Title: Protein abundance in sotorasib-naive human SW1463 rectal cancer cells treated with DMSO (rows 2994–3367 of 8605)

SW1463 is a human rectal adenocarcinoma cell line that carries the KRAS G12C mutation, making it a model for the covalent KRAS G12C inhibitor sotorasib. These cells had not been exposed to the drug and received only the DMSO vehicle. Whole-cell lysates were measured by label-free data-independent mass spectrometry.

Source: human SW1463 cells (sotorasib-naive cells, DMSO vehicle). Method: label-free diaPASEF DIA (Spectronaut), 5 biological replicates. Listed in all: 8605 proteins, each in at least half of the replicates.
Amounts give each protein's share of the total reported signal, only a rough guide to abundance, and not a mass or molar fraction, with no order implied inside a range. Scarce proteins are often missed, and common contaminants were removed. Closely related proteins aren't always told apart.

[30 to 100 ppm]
ACTR10, Actin-related protein 10
ADGRE5, Adhesion G protein-coupled receptor E5
ADH6, Alcohol dehydrogenase 6
AGO1, Protein argonaute-1
AGPAT2, 1-acyl-sn-glycerol-3-phosphate acyltransferase beta
AGPAT3, 1-acyl-sn-glycerol-3-phosphate acyltransferase gamma
AGTRAP, Type-1 angiotensin II receptor-associated protein
AHCTF1, Protein ELYS
AHCYL1, S-adenosylhomocysteine hydrolase-like protein 1
ALG2, Alpha-1,3/1,6-mannosyltransferase ALG2
ANAPC1, Anaphase-promoting complex subunit 1
ANAPC7, Anaphase-promoting complex subunit 7
ANK3, Ankyrin-3
AOC1, Diamine oxidase [copper-containing]
AP1S1, AP-1 complex subunit sigma-1A
AP3M2, AP-3 complex subunit mu-2
APP, Amyloid-beta precursor protein
ARFGEF1, Brefeldin A-inhibited guanine nucleotide-exchange protein 1
ARHGAP17, Rho GTPase-activating protein 17
ARL3, ADP-ribosylation factor-like protein 3
ATG16L1, Autophagy-related protein 16-1
ATL3, Atlastin-3
ATP1A2, Sodium/potassium-transporting ATPase subunit alpha-2
ATP5IF1, ATPase inhibitor, mitochondrial
ATP6AP1, V-type proton ATPase subunit S1
ATP6V0A2, V-type proton ATPase 116 kDa subunit a 2
ATXN10, Ataxin-10
BAIAP2L1, BAR/IMD domain-containing adapter protein 2-like 1
BCAT2, Branched-chain-amino-acid aminotransferase, mitochondrial
BCCIP, BRCA2 and CDKN1A-interacting protein
BCL2L14, Apoptosis facilitator Bcl-2-like protein 14
BCL2L15, Bcl-2-like protein 15
BCL7B, B-cell CLL/lymphoma 7 protein family member B
BCS1L, Mitochondrial chaperone BCS1
BDH2, Dehydrogenase/reductase SDR family member 6
BET1, BET1 homolog
BIRC6, Baculoviral IAP repeat containing 6
BLMH, Bleomycin hydrolase
BUD23, 18S rRNA (guanine-N(7))-methyltransferase
BYSL, Bystin
C12orf43, Protein CUSTOS
CA12, Carbonic anhydrase 12
CAMK2G, calcium/calmodulin-dependent protein kinase
CBFB, Core-binding factor subunit beta
CBX1, Chromobox protein homolog 1
CC2D2B, Protein CC2D2B
CCDC22, Coiled-coil domain-containing protein 22
CCDC59, Thyroid transcription factor 1-associated protein 26
CCDC85A, Coiled-coil domain-containing protein 85A
CCNL1, Cyclin-L1
CCZ1B/CCZ1, Vacuolar fusion protein CCZ1 homolog B
CDC23, Cell division cycle protein 23 homolog
CDC34, Ubiquitin-conjugating enzyme E2 R1
CDC42BPB, non-specific serine/threonine protein kinase
CENPV, Centromere protein V
CEPT1, Choline/ethanolaminephosphotransferase 1
CERT1, Ceramide transfer protein
CFAP20, Cilia- and flagella-associated protein 20
CGN, Cingulin
CHCHD2, Coiled-coil-helix-coiled-coil-helix domain-containing protein 2
CHMP2A, Charged multivesicular body protein 2a
CHPT1, Cholinephosphotransferase 1
CLCN3, H(+)/Cl(-) exchange transporter 3
CLDN2, Claudin-2
CLIP1, CAP-Gly domain-containing linker protein 1
CLN5, Bis(monoacylglycero)phosphate synthase CLN5
CMSS1, Protein CMSS1
CNN2, Calponin-2
CNNM3, Metal transporter CNNM3
COG7, Conserved oligomeric Golgi complex subunit 7
COMMD2, COMM domain-containing protein 2
COQ3, Ubiquinone biosynthesis O-methyltransferase, mitochondrial
CPPED1, Serine/threonine-protein phosphatase CPPED1
CRADD, Death domain-containing protein CRADD
CREB1, Cyclic AMP-responsive element-binding protein 1
CRKL, Crk-like protein
CTR9, RNA polymerase-associated protein CTR9 homolog
CYP20A1, Cytochrome P450 20A1
CYP4F3, Cytochrome P450 4F3
DCAF11, DDB1- and CUL4-associated factor 11
DCTD, Deoxycytidylate deaminase
DDX20, Probable ATP-dependent RNA helicase DDX20
DDX28, Probable ATP-dependent RNA helicase DDX28
DDX51, ATP-dependent RNA helicase DDX51
DHODH, Dihydroorotate dehydrogenase (quinone), mitochondrial
DHRS7B, Dehydrogenase/reductase SDR family member 7B
DHX37, Probable ATP-dependent RNA helicase DHX37
DHX8, ATP-dependent RNA helicase DHX8
DMAP1, DNA methyltransferase 1-associated protein 1
DNAJC15, DnaJ homolog subfamily C member 15
DR1, Protein Dr1
DUSP12, Dual specificity protein phosphatase 12
ECT2, Protein ECT2
EDC3, Enhancer of mRNA-decapping protein 3
EIF1, Eukaryotic translation initiation factor 1
ELF1, ETS-related transcription factor Elf-1
EMC4, ER membrane protein complex subunit 4
EMC6, ER membrane protein complex subunit 6
ENOPH1, Enolase-phosphatase E1
ENY2, Transcription and mRNA export factor ENY2
EPB41L5, Band 4.1-like protein 5
ERAP2, Endoplasmic reticulum aminopeptidase 2
ERN2, Serine/threonine-protein kinase/endoribonuclease IRE2
ESRP2, Epithelial splicing regulatory protein 2
EXD2, Exonuclease 3'-5' domain-containing protein 2
EXOC3, Exocyst complex component 3
EXOC5, Exocyst complex component 5
EXOC6, Exocyst complex component 6
EXOC7, Exocyst complex component 7
EXOSC5, Exosome complex component RRP46
FABP6, Gastrotropin
FAM210A, Protein FAM210A
FAM98B, Protein FAM98B
FASTKD1, FAST kinase domain-containing protein 1, mitochondrial
FBXO27, F-box only protein 27
FITM2, Acyl-coenzyme A diphosphatase FITM2
FNTA, Protein farnesyltransferase/geranylgeranyltransferase type-1 subunit alpha
FOCAD, Focadhesin
FTH1, Ferritin heavy chain
GAA, Lysosomal alpha-glucosidase
GALNT7, N-acetylgalactosaminyltransferase 7
GBF1, Golgi-specific brefeldin A-resistance guanine nucleotide exchange factor 1
GCDH, Glutaryl-CoA dehydrogenase, mitochondrial
GDF15, Growth/differentiation factor 15
GDI1, Rab GDP dissociation inhibitor alpha
GGPS1, Geranylgeranyl pyrophosphate synthase
GLG1, Golgi apparatus protein 1
GLYR1, Cytokine-like nuclear factor N-PAC
GNA13, Guanine nucleotide-binding protein subunit alpha-13
GNL2, Nucleolar GTP-binding protein 2
GNL3L, Guanine nucleotide-binding protein-like 3-like protein
GOLGA3, Golgin subfamily A member 3
GOLM1, Golgi membrane protein 1
GOLPH3L, Golgi phosphoprotein 3-like
GRHL2, Grainyhead-like protein 2 homolog
GSDMB, Gasdermin-B
GSK3B, Glycogen synthase kinase-3 beta
GYS1, Glycogen [starch] synthase, muscle
H0YIV9, Glutamyl-tRNA(Gln) amidotransferase subunit C, mitochondrial
H6PD, GDH/6PGL endoplasmic bifunctional protein
HAT1, Histone acetyltransferase type B catalytic subunit
HDHD2, Haloacid dehalogenase-like hydrolase domain-containing protein 2
HIGD1A, HIG1 domain family member 1A, mitochondrial
HTT, Huntingtin
IER3IP1, Immediate early response 3-interacting protein 1
IFI35, Interferon-induced 35 kDa protein
IGBP1, Immunoglobulin-binding protein 1
IMP3, U3 small nucleolar ribonucleoprotein protein IMP3
INTS11, Integrator complex subunit 11
INTS3, Integrator complex subunit 3
IPO11, Importin-11
IRF6, Interferon regulatory factor 6
ITCH, E3 ubiquitin-protein ligase Itchy homolog
ITGB5, Integrin beta-5
ITM2B, Integral membrane protein 2B
IWS1, Protein IWS1 homolog
JMJD6, Bifunctional arginine demethylase and lysyl-hydroxylase JMJD6
JPT1, Jupiter microtubule associated homolog 1
KBTBD11, Kelch repeat and BTB domain-containing protein 11
KCTD14, BTB/POZ domain-containing protein KCTD14
KDM2A, Lysine-specific demethylase 2A
KIF13B, Kinesin-like protein KIF13B
KIF2C, Kinesin-like protein KIF2C
KLC1, Kinesin light chain 1
KLC2, Kinesin light chain 2
LAMP2, Lysosome-associated membrane glycoprotein 2
LEMD2, LEM domain-containing protein 2
LHPP, Phospholysine phosphohistidine inorganic pyrophosphate phosphatase
LIG1, DNA ligase 1
LRRC20, Leucine-rich repeat-containing protein 20
LRRFIP2, Leucine-rich repeat flightless-interacting protein 2
LRWD1, Leucine-rich repeat and WD repeat-containing protein 1
LYPLAL1, Lysophospholipase-like protein 1
LYRM4, LYR motif-containing protein 4
LYRM7, Complex III assembly factor LYRM7
M6PR, Cation-dependent mannose-6-phosphate receptor
MAD1L1, Mitotic spindle assembly checkpoint protein MAD1
MAX, Protein max
MBD2, Methyl-CpG-binding domain protein 2
MBLAC2, Acyl-coenzyme A thioesterase MBLAC2
MCMBP, Mini-chromosome maintenance complex-binding protein
MED12, Mediator of RNA polymerase II transcription subunit 12
MED14, Mediator of RNA polymerase II transcription subunit 14
MED23, Mediator of RNA polymerase II transcription subunit 23
MEPCE, 7SK snRNA methylphosphate capping enzyme
METTL26, Methyltransferase-like 26
METTL5, Methyltransferase 5, N6-adenosine
MFAP1, Microfibrillar-associated protein 1
MINPP1, Multiple inositol polyphosphate phosphatase 1
MLKL, Mixed lineage kinase domain-like protein
MOCS3, Adenylyltransferase and sulfurtransferase MOCS3
MRPL40, Large ribosomal subunit protein mL40
MRPS11, Small ribosomal subunit protein uS11m
MRPS33, Small ribosomal subunit protein mS33
MRS2, Magnesium transporter MRS2 homolog, mitochondrial
MT-ND4, NADH-ubiquinone oxidoreductase chain 4
MTIF2, Translation initiation factor IF-2, mitochondrial
MTPAP, Poly(A) RNA polymerase, mitochondrial
MVK, Mevalonate kinase
MYCBP2, RCR-type E3 ubiquitin transferase
MYOF, Myoferlin
NAA35, N-alpha-acetyltransferase 35, NatC auxiliary subunit
NAB2, NGFI-A-binding protein 2
NAGLU, Alpha-N-acetylglucosaminidase
NDRG1, Protein NDRG1
NDUFAF1, Complex I intermediate-associated protein 30, mitochondrial
NDUFAF5, Arginine-hydroxylase NDUFAF5, mitochondrial
NDUFS6, NADH dehydrogenase [ubiquinone] iron-sulfur protein 6, mitochondrial
NDUFV2, NADH dehydrogenase [ubiquinone] flavoprotein 2, mitochondrial
NEDD1, Protein NEDD1
NELFE, Negative elongation factor E
NFXL1, NF-X1-type zinc finger protein NFXL1
NGDN, Neuroguidin
NIFK, MKI67 FHA domain-interacting nucleolar phosphoprotein
NMD3, 60S ribosomal export protein NMD3
NME3, Nucleoside diphosphate kinase 3
NMRAL1, NmrA-like family domain-containing protein 1
NOL8, Nucleolar protein 8
NT5DC2, 5'-nucleotidase domain-containing protein 2
NUDCD3, NudC domain-containing protein 3
NUDT19, Acyl-coenzyme A diphosphatase NUDT19
NUDT2, Bis(5'-nucleosyl)-tetraphosphatase [asymmetrical]
NUP35, Nucleoporin NUP35
ODR4, Protein odr-4 homolog
OGFOD3, 2-oxoglutarate and iron-dependent oxygenase domain-containing protein 3
OSBPL2, Oxysterol-binding protein-related protein 2
OXCT1, Succinyl-CoA:3-ketoacid coenzyme A transferase 1, mitochondrial
PAK4, Serine/threonine-protein kinase PAK 4
PALS1, Protein PALS1
PANK4, 4'-phosphopantetheine phosphatase
PDF, Peptide deformylase, mitochondrial
PDP1, [Pyruvate dehydrogenase [acetyl-transferring]]-phosphatase 1, mitochondrial
PDXP, Chronophin
PDZD11, PDZ domain-containing protein 11
PEX16, Peroxisomal membrane protein PEX16
PFDN4, Prefoldin subunit 4
PHYKPL, 5-phosphohydroxy-L-lysine phospho-lyase
PI4K2A, Phosphatidylinositol 4-kinase type 2-alpha
PIBF1, Progesterone-induced-blocking factor 1
PIGO, GPI ethanolamine phosphate transferase 3, catalytic subunit
PIK3C2A, Phosphatidylinositol 4-phosphate 3-kinase C2 domain-containing subunit alpha
PIP4P1, Type 1 phosphatidylinositol 4,5-bisphosphate 4-phosphatase
PITPNA, Phosphatidylinositol transfer protein alpha isoform
PLCH1, 1-phosphatidylinositol 4,5-bisphosphate phosphodiesterase eta-1
PLEK2, Pleckstrin-2
PLTP, Phospholipid transfer protein
POLR1D, DNA-directed RNA polymerases I and III subunit RPAC2
POLR2G, DNA-directed RNA polymerase II subunit RPB7
POLR2H, DNA-directed RNA polymerases I, II, and III subunit RPABC3
PPP1R8, Nuclear inhibitor of protein phosphatase 1
PPP2R5A, Serine/threonine-protein phosphatase 2A 56 kDa regulatory subunit alpha isoform
PPP2R5D, Serine/threonine-protein phosphatase 2A 56 kDa regulatory subunit delta isoform
PPP6R3, Serine/threonine-protein phosphatase 6 regulatory subunit 3
PRELID1, PRELI domain-containing protein 1, mitochondrial
PRIM2, DNA primase large subunit
PRKCI, Protein kinase C iota type
PRP4K, Serine/threonine-protein kinase PRP4 homolog
PSMG4, Proteasome assembly chaperone 4
PTDSS1, Phosphatidylserine synthase 1
PTDSS2, Phosphatidylserine synthase 2
PTP4A2, Protein tyrosine phosphatase type IVA 2
PTPMT1, Phosphatidylglycerophosphatase and protein-tyrosine phosphatase 1
PUM1, Pumilio homolog 1
PVR, PVR cell adhesion molecule
PXMP2, Peroxisomal membrane protein 2
PXN, Paxillin
QRICH1, Transcriptional regulator QRICH1
QRSL1, Glutamyl-tRNA(Gln) amidotransferase subunit A, mitochondrial
QSOX2, Sulfhydryl oxidase 2
RAB6C, Ras-related protein Rab-6C
RAD23A, UV excision repair protein RAD23 homolog A
RAP2B, Ras-related protein Rap-2b
RBM12B, RNA-binding protein 12B
RBM15, RNA-binding protein 15
RBM17, Splicing factor 45
RBM19, Probable RNA-binding protein 19
RBM27, RNA-binding protein 27
RCC1L, RCC1-like G exchanging factor-like protein
REL, Proto-oncogene c-Rel
RIPK2, Receptor-interacting serine/threonine-protein kinase 2
RNASET2, Ribonuclease T2
RPLP0P6, Putative ribosomal protein uL10-like
RPP38, Ribonuclease P protein subunit p38
RPTOR, Regulatory-associated protein of mTOR
RRP15, RRP15-like protein
RTF2, Replication termination factor 2
RTKN, Rhotekin
RTN4IP1, NAD(P)H oxidoreductase RTN4IP1, mitochondrial
RUSF1, RUS family member 1
RXRB, Retinoic acid receptor RXR-beta
SCO2, Protein SCO2 homolog, mitochondrial
SCRN2, Secernin-2
SDHD, Succinate dehydrogenase [ubiquinone] cytochrome b small subunit, mitochondrial
SELENOF, Selenoprotein F
SH3GLB1, Endophilin-B1
SHC1, SHC-transforming protein 1
SIGIRR, Single Ig IL-1-related receptor
SLC35A4, SLC35A4 upstream open reading frame protein
SLC6A6, Sodium- and chloride-dependent taurine transporter
SMN1, Survival motor neuron protein
SMNDC1, Survival of motor neuron-related-splicing factor 30
SNRPC, U1 small nuclear ribonucleoprotein C
SNTB1, Beta-1-syntrophin
SNX6, Sorting nexin-6
SNX9, Sorting nexin-9
SPATS2L, SPATS2-like protein
SPOUT1, 28S rRNA (uridine-N(3))-methyltransferase
STARD13, StAR related lipid transfer domain containing 13
STAU2, Double-stranded RNA-binding protein Staufen homolog 2
STK39, non-specific serine/threonine protein kinase
STX18, Syntaxin-18
STX5, Syntaxin-5
SURF6, Surfeit locus protein 6
TANGO2, Transport and Golgi organization protein 2 homolog
TBC1D23, TBC1 domain family member 23
TBCC, Tubulin-specific chaperone C
TBK1, Serine/threonine-protein kinase TBK1
TBL2, Transducin beta-like protein 2
TELO2, Telomere length regulation protein TEL2 homolog
TEX10, Testis-expressed protein 10
TFB2M, Dimethyladenosine transferase 2, mitochondrial
TFIP11, Tuftelin-interacting protein 11
TJP3, Tight junction protein ZO-3
TM7SF3, Transmembrane 7 superfamily member 3
TMCC3, Transmembrane and coiled-coil domain protein 3
TMEM263, Transmembrane protein 263
TMEM30A, Cell cycle control protein 50A
TMEM30B, Cell cycle control protein 50B
TMLHE, Trimethyllysine dioxygenase, mitochondrial
TNIK, TRAF2 and NCK-interacting protein kinase
TNKS1BP1, 182 kDa tankyrase-1-binding protein
TOE1, Target of EGR1 protein 1
TOR4A, Torsin-4A
TRABD, TraB domain-containing protein
TRAPPC6B, Trafficking protein particle complex subunit 6B
TRIM33, E3 ubiquitin-protein ligase TRIM33
TRMT1, tRNA (guanine(26)-N(2))-dimethyltransferase
TRRAP, Transformation/transcription domain associated protein
TSR1, Pre-rRNA-processing protein TSR1 homolog
TTC27, Tetratricopeptide repeat protein 27
UAP1, UDP-N-acetylhexosamine pyrophosphorylase
UBE2A, Ubiquitin-conjugating enzyme E2 A
UBE2C, Ubiquitin-conjugating enzyme E2 C
UBE2O, (E3-independent) E2 ubiquitin-conjugating enzyme
UBE3C, Ubiquitin-protein ligase E3C
UEVLD, Ubiquitin-conjugating enzyme E2 variant 3
UGT1A7, UDP-glucuronosyltransferase 1A7
UNC119B, Protein unc-119 homolog B
UQCC1, Ubiquinol-cytochrome c reductase complex assembly factor 1
URB2, Unhealthy ribosome biogenesis protein 2 homolog
URI1, Unconventional prefoldin RPB5 interactor 1
UROD, Uroporphyrinogen decarboxylase
USP13, Ubiquitin carboxyl-terminal hydrolase 13
USP19, Ubiquitin carboxyl-terminal hydrolase 19
UXT, Protein UXT
VAC14, Protein VAC14 homolog
VAMP2, Vesicle-associated membrane protein 2
VAMP8, Vesicle-associated membrane protein 8
VPS11, Vacuolar protein sorting-associated protein 11 homolog
VPS33A, Vacuolar protein sorting-associated protein 33A
VTI1B, Vesicle transport through interaction with t-SNAREs homolog 1B
WASHC2C, WASH complex subunit 2C
WDR55, WD repeat-containing protein 55
WDR70, WD repeat-containing protein 70
WTAP, Pre-mRNA-splicing regulator WTAP
XAB2, Pre-mRNA-splicing factor SYF1
XDH, Xanthine dehydrogenase/oxidase
XYLB, Xylulose kinase
YIPF4, Protein YIPF4
YRDC, Threonylcarbamoyl-AMP synthase
ZFAND1, AN1-type zinc finger protein 1
ZNF598, E3 ubiquitin-protein ligase ZNF598
ZNF622, Cytoplasmic 60S subunit biogenesis factor ZNF622
ZNF780B, Zinc finger protein 780B